== Gln-Gly ==

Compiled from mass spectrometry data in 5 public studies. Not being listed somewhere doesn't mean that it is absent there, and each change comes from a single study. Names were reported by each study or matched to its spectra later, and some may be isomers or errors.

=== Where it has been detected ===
- cultured cells (Eggerthella lenta) — 1 study
- cultured cells (Fusobacterium nucleatum) — 1 study
- jejunum lumen (Homo sapiens) — 1 study
- intestinal lumen (Homo sapiens) — 1 study
- stool (Homo sapiens) — 1 study
- liver (Mus musculus) — 1 study

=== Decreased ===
- 48 h vs 6 h of growth in BHI-R medium — anaerobic liquid cultures of Eggerthella lenta (cells and medium) — 8.5x (n=3)
- 48 h vs 6 h of growth in CHG-R medium — anaerobic liquid cultures of Eggerthella lenta (cells and medium) — 8.8x (n=3)
- 48 h vs 6 h of growth in Gifu-R medium — anaerobic liquid cultures of Eggerthella lenta (cells and medium) — 4.4x (n=3)
- 48 h vs 6 h of growth in Mega-R medium — anaerobic liquid cultures of Eggerthella lenta (cells and medium) — 16x (n=3)
- intermittent fasting vs ad libitum feeding, in wild-type mice — liver of adult mice — 3.5x (n=4)

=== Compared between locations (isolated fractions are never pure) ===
- cerebellum vs cerebral cortex, both 16 weeks old — Mus musculus — 6.9x lower (n=16)